Phosphorylation sites in Chlamydomonas reinhardtii after 24 h of high light compared with normal light (rows 1–117 of 703)

Chlamydomonas reinhardtii cultures growing photoautotrophically under normal light on a day/night cycle were shifted to continuous high light (500 µmol photons m-2 s-1) for 24 h. Phosphopeptides from whole-cell digests were enriched on titanium dioxide before measurement. Data from three strains, CC-124, CC-125 and CC-4375 IFT46::YFP, were combined to capture responses independent of genetic background. Light-dependent phosphorylation of thylakoid proteins helps regulate how light energy is shared between the two photosystems.

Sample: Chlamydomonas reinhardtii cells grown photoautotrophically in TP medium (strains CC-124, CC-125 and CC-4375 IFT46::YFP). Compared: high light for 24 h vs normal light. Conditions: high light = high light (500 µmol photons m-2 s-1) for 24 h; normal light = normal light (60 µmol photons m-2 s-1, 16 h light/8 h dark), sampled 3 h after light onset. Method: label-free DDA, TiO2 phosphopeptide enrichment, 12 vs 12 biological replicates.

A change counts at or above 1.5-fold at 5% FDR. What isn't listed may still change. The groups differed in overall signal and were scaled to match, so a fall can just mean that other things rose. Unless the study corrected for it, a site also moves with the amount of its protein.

Of 2713 phosphorylation sites tested, 402 were higher and 301 lower in “high light” than in “normal light”.

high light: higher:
CHLRE_05g234200v5 S701 ((1 of 4) PF01424 - R3H domain (R3H)): 27x; PMA2 S1034 (P-type ATPase/cation transporter, plasma membrane___(1 of 3) K01535 - H+-transporting ATPase (E3.6.3.6)): 18x; CHLRE_06g263250v5 S58 (//unknown protein//): 15x; PMA2 S1011 (P-type ATPase/cation transporter, plasma membrane___(1 of 3) K01535 - H+-transporting ATPase (E3.6.3.6)): 14x; FAP148 S1835 (Cation Channel Domain Flagellar Associated Protein 148___(1 of 1) PTHR22847//PTHR22847:SF493 - WD40 REPEAT PROTEIN // SUBFAMILY NOT NAMED): 13x; CHLRE_09g394843v5 T369 ((1 of 1) PF07967 - C3HC zinc finger-like (zf-C3HC)): 12x; PMA2 T996 (P-type ATPase/cation transporter, plasma membrane___(1 of 3) K01535 - H+-transporting ATPase (E3.6.3.6)): 11x; CHLRE_11g477950v5 S942 ((1 of 4) PTHR16222//PTHR16222:SF17 - ADP-RIBOSYLGLYCOHYDROLASE // SUBFAMILY NOT NAMED): 11x; CHLRE_14g631250v5 S1289 ((1 of 1) PTHR12832 - TESTIS-SPECIFIC PROTEIN PBS13 T-COMPLEX 11): 9.8x; EIF5A S2 (Eukaryotic initiation factor, eIF-5A___(1 of 1) K03263 - translation initiation factor 5A (EIF5A)): 9x; CHLRE_07g339250v5 S327 ((1 of 1) K12611 - mRNA-decapping enzyme 1B (DCP1B)): 8.9x; CHLRE_06g300550v5 T100 ((1 of 14) PF02493 - MORN repeat (MORN)): 8.3x; FAP291 T38 (Flagellar Associated Protein 291): 8.2x; CHLRE_09g398400v5 S339 (Transient receptor potential ion channel protein___(1 of 1) PTHR13800 - TRANSIENT RECEPTOR POTENTIAL CATION CHANNEL, SUBFAMILY M, MEMBER 6): 8.2x; CHLRE_17g729150v5 T102 ((1 of 90) PF00076 - RNA recognition motif. (a.k.a. RRM, RBD, or RNP domain) (RRM_1)): 8.1x; CHLRE_07g325738v5 S821 ((1 of 19) PTHR31251:SF1 - SQUAMOSA PROMOTER-BINDING-LIKE PROTEIN 10-RELATED): 7.8x.
FLU T171 (FLU protein, chloroplast precursor___(1 of 1) PTHR10098//PTHR10098:SF123 - RAPSYN-RELATED // SUBFAMILY NOT NAMED): 7.7x; CHLRE_07g325450v5 S257 ((1 of 1) KOG4650 - Predicted steroid reductase): 7.6x; NAR1.3 S93 (Formate/nitrite transporter___(1 of 6) PTHR30520//PTHR30520:SF0 - FORMATE TRANSPORTER-RELATED // FORMATE TRANSPORTER 1-RELATED): 7.1x; NAR1.3 S523 (Formate/nitrite transporter___(1 of 6) PTHR30520//PTHR30520:SF0 - FORMATE TRANSPORTER-RELATED // FORMATE TRANSPORTER 1-RELATED): 7x; CHLRE_08g384150v5 S867 (//unknown protein//): 6.9x; CHLRE_04g221050v5 S273 ((1 of 3) PTHR12136 - STEROIDOGENIC ACUTE REGULATORY PROTEIN STAR): 6.9x; FAP391 S2366 (Flagellar Associated Leucine Rich Repeat Protein 391___(1 of 1) PTHR22710 - X-RAY RADIATION RESISTANCE ASSOCIATED PROTEIN 1 XRRA1): 6.7x; CHLRE_01g054800v5 T900 ((1 of 1) PTHR23339//PTHR23339:SF54 - TYROSINE SPECIFIC PROTEIN PHOSPHATASE AND DUAL SPECIFICITY PROTEIN PHOSPHATASE // PALADIN): 6.6x; CHLRE_01g013600v5 S142 (//unknown protein//): 6.5x; LHCSR3.2 T33 (Stress-related chlorophyll a/b binding protein 3___(1 of 3) K08907 - light-harvesting complex I chlorophyll a/b binding protein 1 (LHCA1)): 6.4x; CAS1 T367 (Rhodanese-like Ca-sensing receptor___(1 of 25) PF00581 - Rhodanese-like domain (Rhodanese)): 6.4x; CHLRE_09g395917v5 S321 ((1 of 1) 2.3.1.32 - Lysine N-acetyltransferase / Lysine N(6)-acetyltransferase): 6.4x; PMA2 S1024 (P-type ATPase/cation transporter, plasma membrane___(1 of 3) K01535 - H+-transporting ATPase (E3.6.3.6)): 6.4x; LHCSR3.2 T32 (Stress-related chlorophyll a/b binding protein 3___(1 of 3) K08907 - light-harvesting complex I chlorophyll a/b binding protein 1 (LHCA1)): 6.3x; CHLRE_06g263250v5 S72 (//unknown protein//): 6.2x; CHLRE_11g477950v5 S951 ((1 of 4) PTHR16222//PTHR16222:SF17 - ADP-RIBOSYLGLYCOHYDROLASE // SUBFAMILY NOT NAMED): 6.1x.
CHLRE_11g477950v5 S909 ((1 of 4) PTHR16222//PTHR16222:SF17 - ADP-RIBOSYLGLYCOHYDROLASE // SUBFAMILY NOT NAMED): 6x; CHLRE_13g604600v5 S1782 ((1 of 1) PF15477 - Small acidic protein family (SMAP)): 6x; PEPC2 T545 (Phosphoenolpyruvate carboxylase___(1 of 2) K01595 - phosphoenolpyruvate carboxylase (ppc)): 6x; CHLRE_12g520000v5 S1176 (RING-type domain-containing protein): 5.9x; PMA2 S31 (P-type ATPase/cation transporter, plasma membrane___(1 of 3) K01535 - H+-transporting ATPase (E3.6.3.6)): 5.8x; CHLRE_06g263250v5 S87 (//unknown protein//): 5.8x; CHLRE_07g325738v5 S791 ((1 of 19) PTHR31251:SF1 - SQUAMOSA PROMOTER-BINDING-LIKE PROTEIN 10-RELATED): 5.7x; CHLRE_06g263250v5 S82 (//unknown protein//): 5.5x; GAPA S320 (Glyceraldehyde-3-phosphate dehydrogenase A, chloroplastic): 5.5x; KIN10-2 S543 (Kinesin motor protein___(1 of 2) PTHR24115//PTHR24115:SF136 - FAMILY NOT NAMED // KLP31E, ISOFORM A): 5.5x; CHLRE_12g524400v5 S257 ((1 of 1) PTHR11977//PTHR11977:SF16 - VILLIN // VILLIN-LIKE PROTEIN QUAIL): 5.5x; PGK1 S444 (Phosphoglycerate kinase, chloroplast precursor___(1 of 1) 2.7.2.3 - Phosphoglycerate kinase): 5.4x; CHLRE_02g105800v5 S943 ((1 of 2) PTHR24128//PTHR24128:SF17 - FAMILY NOT NAMED // E3 UBIQUITIN-PROTEIN LIGASE XBAT32): 5.4x; CHLRE_02g105800v5 S947 ((1 of 2) PTHR24128//PTHR24128:SF17 - FAMILY NOT NAMED // E3 UBIQUITIN-PROTEIN LIGASE XBAT32): 5.3x; LHCSR3.2 S28 (Stress-related chlorophyll a/b binding protein 3___(1 of 3) K08907 - light-harvesting complex I chlorophyll a/b binding protein 1 (LHCA1)): 5.3x; CHLRE_12g496150v5 S419 ((1 of 1) PTHR20953//PTHR20953:SF4 - KINASE-RELATED // SUBFAMILY NOT NAMED): 5.3x.
CHLRE_08g385350v5 S785 ((1 of 4) PTHR32467//PTHR32467:SF15 - FAMILY NOT NAMED // AP2-LIKE ETHYLENE-RESPONSIVE TRANSCRIPTION FACTOR SMZ-RELATED): 5.3x; CHLRE_04g225350v5 S27 ((1 of 1) PTHR14445 - GRB10 INTERACTING GYF PROTEIN): 5.2x; CHLRE_16g662702v5 S240 ((1 of 2) K14411 - RNA-binding protein Musashi (MSI)): 5.2x; CHLRE_16g691500v5 S21 ((1 of 1) K18470 - Rho GTPase-activating protein 1 (ARHGAP1, CDC42GAP)): 5.2x; CHLRE_06g278300v5 S353 ((1 of 1) PTHR10926//PTHR10926:SF0 - CELL CYCLE CONTROL PROTEIN 50 // PROTEIN CHAT-1, ISOFORM A): 5.2x; DNJ16 S155 (DnaJ-like protein___(1 of 1) PF00013//PF00226 - KH domain (KH_1) // DnaJ domain (DnaJ)): 5.1x; CHLRE_04g224500v5 S543 ((1 of 2) 3.6.3.17 - Monosaccharide-transporting ATPase): 5.1x.

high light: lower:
PSRP3 S120 (Plastid-specific ribosomal protein 3___(1 of 1) K19032 - 30S ribosomal protein 3 (PSRP3)) [CHLRE_02g083950v5]: 16x; FAP154 S2282 (PAS Sensory Domain Flagellar Associated Protein 154___(1 of 28) PTHR31600//PTHR31600:SF2 - FAMILY NOT NAMED // TINY MACROCYSTS PROTEIN B-RELATED) [CHLRE_08g362100v5]: 11x; CHLRE_03g171100v5 S96 (//unknown protein//): 9.8x; CHLRE_13g587300v5 S302 (//unknown protein//): 9.4x; PMA3 S992 (P-type ATPase/cation transporter, plasma membrane___(1 of 3) K01535 - H+-transporting ATPase (E3.6.3.6)) [CHLRE_03g164600v5]: 9.3x; FBP1 S361 (Fructose-1,6-bisphosphatase___(1 of 1) PTHR30447//PTHR30447:SF0 - FRUCTOSE-1,6-BISPHOSPHATASE CLASS 2 // FRUCTOSE-1,6-BISPHOSPHATASE 1 CLASS 2-RELATED) [CHLRE_07g338451v5]: 8.9x; PGRL1 S50 (Proton-gradient related-like___(1 of 1) PTHR31032//PTHR31032:SF1 - FAMILY NOT NAMED // PGR5-LIKE PROTEIN 1A, CHLOROPLASTIC-RELATED) [CHLRE_07g340200v5]: 8.4x; GSA S193 (Glutamate-1-semialdehyde 2,1-aminomutase, chloroplastic) [Q39566]: 8.3x; CHLRE_02g145100v5 S1108 (Calcium-transporting ATPase): 7.9x; PRPS5 S240 (Chloroplast Ribosomal Protein S5___(1 of 2) K02988 - small subunit ribosomal protein S5 (RP-S5, MRPS5, rpsE)) [CHLRE_16g659950v5]: 7.3x; PSAN S78 (Photosystem I reaction center subunit N___(1 of 1) K02701 - photosystem I subunit PsaN (psaN)) [Cre02.g082500.t1.1]: 7.1x; CHLRE_12g527000v5 S612 ((1 of 1) PF07714//PF13202//PF13833 - Protein tyrosine kinase (Pkinase_Tyr) // EF hand (EF-hand_5) // EF-hand domain pair (EF-hand_8)): 6.6x; LHCBM4 S32 (Light-harvesting Chlorophyll a/b binding protein of LHCII___(1 of 6) K08912 - light-harvesting complex II chlorophyll a/b binding protein 1 (LHCB1)) [CHLRE_06g285250v5]: 6.5x; CSP41A S367 [CHLRE_10g440050v5]: 6.5x.
FAP33 S1141 (Flagellar Associated Protein 33___(1 of 34) PTHR24198 - ANKYRIN REPEAT AND PROTEIN KINASE DOMAIN-CONTAINING PROTEIN) [CHLRE_14g614850v5]: 6.4x; rps3 S266 (Small ribosomal subunit protein uS3c) [Q08365]: 6.4x; TEF30 S158 (conserved expressed protein, SHOOT1 homolog___(1 of 2) PTHR17130//PTHR17130:SF24 - MITOCHONDRIAL OUTER MEMBRANE PROTEIN 25 // GAN) [CHLRE_01g031100v5]: 6.3x; CHLRE_07g355900v5 S115 (//unknown protein//): 6.2x; PMA3 S949 (P-type ATPase/cation transporter, plasma membrane___(1 of 3) K01535 - H+-transporting ATPase (E3.6.3.6)) [CHLRE_03g164600v5]: 6.2x; CHLRE_01g049900v5 S134 (//unknown protein//): 6.2x; FOX1 S11 (Multicopper ferroxidase___(1 of 2) K14735 - hephaestin (HEPH)) [Cre09.g393150.t1.2]: 6.1x; FAP162 S165 (Flagellar Associated Protein 162) [CHLRE_05g233050v5]: 5.8x; PUS21 S488 (TruB family RNA pseudouridine synthase___(1 of 1) K11131 - H/ACA ribonucleoprotein complex subunit 4 (DKC1, NOLA4, CBF5)) [CHLRE_03g172950v5]: 5.7x; PRP20 S773 (Putative Utp21 subunit of U3 snoRNP___(1 of 1) K14554 - U3 small nucleolar RNA-associated protein 21 (UTP21, WDR36)) [CHLRE_10g466250v5]: 5.7x; CHLRE_06g248850v5 S553 ((1 of 1) K08827 - serine/threonine-protein kinase PRP4): 5.5x; CHLRE_12g527000v5 S615 ((1 of 1) PF07714//PF13202//PF13833 - Protein tyrosine kinase (Pkinase_Tyr) // EF hand (EF-hand_5) // EF-hand domain pair (EF-hand_8)): 5.4x; FTT2 S6 (14-3-3 protein___(1 of 2) K06630 - 14-3-3 protein epsilon (YWHAE)) [Cre06.g257500.t1.2]: 5.4x; HEL13 S543 (DEAD/DEAH box helicase___(1 of 1) K14776 - ATP-dependent RNA helicase DDX10/DBP4) [CHLRE_03g156150v5]: 5.2x.
STA4 T180 (Starch phosphorylase___(1 of 2) 2.4.1.1 - Glycogen phosphorylase / Polyphosphorylase) [CHLRE_12g552200v5]: 5.2x; CHLRE_06g275100v5 S357 (Nucleolin___(1 of 1) K11294 - nucleolin (NCL, NSR1)): 5.2x; CHLRE_09g394399v5 S30 ((1 of 1) K14767 - U3 small nucleolar RNA-associated protein 3 (UTP3, SAS10)): 5.1x; CHLRE_17g720700v5 S355 (Uncharacterized protein): 5.1x; LCIC S270 (Low-CO2 inducible protein C) [Cre06.g307500.t1.1]: 4.9x; TRXF2 S67 (Thioredoxin f2, chloroplast precursor___(1 of 1) PTHR10438//PTHR10438:SF258 - THIOREDOXIN // THIOREDOXIN F1, CHLOROPLASTIC-RELATED) [CHLRE_05g243050v5]: 4.8x; CHLRE_12g539650v5 S3742 ((1 of 1) PTHR10157//PTHR10157:SF23 - DOPAMINE BETA HYDROXYLASE RELATED // DBH-LIKE MONOOXYGENASE PROTEIN 2-RELATED): 4.8x; CHLRE_02g145100v5 S1119 (Calcium-transporting ATPase): 4.7x; ATPVB S7 (Vacuolar ATP synthase subunit B___(1 of 1) K02147 - V-type H+-transporting ATPase subunit B (ATPeV1B, ATP6B)) [CHLRE_02g076350v5]: 4.7x; SHMT3 T201 (Serine hydroxymethyltransferase___(1 of 3) 2.1.2.1 - Glycine hydroxymethyltransferase / Threonine aldolase) [CHLRE_09g411900v5]: 4.6x; NOP58 S378 (Nucleolar protein, Component of C/D snoRNPs___(1 of 1) K14565 - nucleolar protein 58 (NOP58)) [CHLRE_10g441400v5]: 4.6x; FAP215 S60 (Flagellar Associated Protein 215, 5'-nucleotidase___(1 of 3) K01081 - 5'-nucleotidase (E3.1.3.5)) [CHLRE_03g180450v5]: 4.4x; CHLRE_06g305000v5 S64 (Conserved WD40-repeat Protein___(1 of 1) PTHR22850//PTHR22850:SF87 - WD40 REPEAT FAMILY // SUBFAMILY NOT NAMED): 4.4x; WNK1 S208 (WNK protein kinase___(1 of 2) KOG0198//KOG0598 - MEKK and related serine/threonine protein kinases // Ribosomal protein S6 kinase and related proteins) [CHLRE_17g700133v5]: 4.4x.
CHLRE_17g722750v5 S7 (//unknown protein//): 4.3x; HEL12 S82 (DEAD box ATP-dependent RNA helicase___(1 of 1) PTHR24031:SF330 - DEAD-BOX ATP-DEPENDENT RNA HELICASE 7) [CHLRE_02g118300v5]: 4.2x; PDX1 S295 (Pyridoxin biosynthesis protein___(1 of 1) K06215 - pyridoxal 5'-phosphate synthase pdxS subunit (pdxS, pdx1)) [CHLRE_15g643550v5]: 4.2x; CHLRE_14g630150v5 S1944 ((1 of 1) PTHR10131:SF52 - TNF RECEPTOR-ASSOCIATED FACTOR FAMILY PROTEIN DDB_G0268444-RELATED): 4.1x; PUF2 S884 (Puf protein___(1 of 1) PTHR12537//PTHR12537:SF12 - RNA BINDING PROTEIN PUMILIO-RELATED // MATERNAL PROTEIN PUMILIO) [CHLRE_17g746647v5]: 4.1x; CHLRE_19g751197v5 S1382 ((1 of 1) K14794 - ribosomal RNA-processing protein 12 (RRP12)): 4.1x; CHLRE_09g416350v5 S2 (Nucleosome assembly protein___(1 of 2) K11279 - nucleosome assembly protein 1-like 1 (NAP1L1, NRP)): 4.1x; FAP358 T555 (Flagellar Associated Protein 358___(1 of 2) PTHR24353:SF37 - PROTEIN KINASE DC1-RELATED) [CHLRE_12g493250v5]: 4x; PPR13 T48 (PentatricoPeptide Repeat protein) [CHLRE_12g497350v5]: 4x; CHLRE_16g686100v5 S280 ((1 of 19) PTHR31251:SF1 - SQUAMOSA PROMOTER-BINDING-LIKE PROTEIN 10-RELATED): 4x; TRXF2 S59 (Thioredoxin f2, chloroplast precursor___(1 of 1) PTHR10438//PTHR10438:SF258 - THIOREDOXIN // THIOREDOXIN F1, CHLOROPLASTIC-RELATED) [CHLRE_05g243050v5]: 4x; PMA3 S1076 (P-type ATPase/cation transporter, plasma membrane___(1 of 3) K01535 - H+-transporting ATPase (E3.6.3.6)) [CHLRE_03g164600v5]: 4x.

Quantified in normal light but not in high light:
HLA3 S668 (Bicarbonate ABC transporter___(1 of 13) 3.6.3.44 - Xenobiotic-transporting ATPase / Steroid-transporting ATPase) [CHLRE_02g097800v5]: 12/12 replicates; CYG64 S79 (Adenylate/guanylate cyclase___(1 of 72) 4.6.1.2 - Guanylate cyclase / Guanylyl cyclase) [CHLRE_05g237800v5]: 12/12 replicates; rpoB1 S544 (DNA-directed RNA polymerase subunit beta N-terminal section) [Q8HTL6]: 12/12 replicates; AGE1 T713 (DNA repair glycosylase___(1 of 1) K03575 - A/G-specific adenine glycosylase (mutY)) [CHLRE_02g082000v5]: 10/12 replicates; PSBP S169 (Oxygen-evolving enhancer protein 2, chloroplastic) [P11471]: 10/12 replicates; PDE27 S1085 (3',5'-cyclic-nucleotide phosphodiesterase___(1 of 18) 3.1.4.17 - 3',5'-cyclic-nucleotide phosphodiesterase / Cyclic AMP phosphodiesterase) [CHLRE_02g143400v5]: 11/12 replicates; CHLRE_16g683081v5 S112 ((1 of 3) K09858 - SEC-C motif domain protein (K09858)): 10/12 replicates; CHLRE_12g539650v5 S2519 ((1 of 1) PTHR10157//PTHR10157:SF23 - DOPAMINE BETA HYDROXYLASE RELATED // DBH-LIKE MONOOXYGENASE PROTEIN 2-RELATED): 11/12 replicates.

Phosphorylation of LHCSR3 at T33 increases, while sites on the LHCII protein LHCBM4, on the PSI subunit PSAN and on PGRL1, a cyclic electron flow factor, decrease. Lower phosphorylation of this LHCII site is consistent with the known suppression of state transitions in high light. Several sites on the plasma membrane ATPase PMA2 rise while sites on PMA3 fall. Site signals are not corrected for protein amount, so some changes may reflect altered protein levels.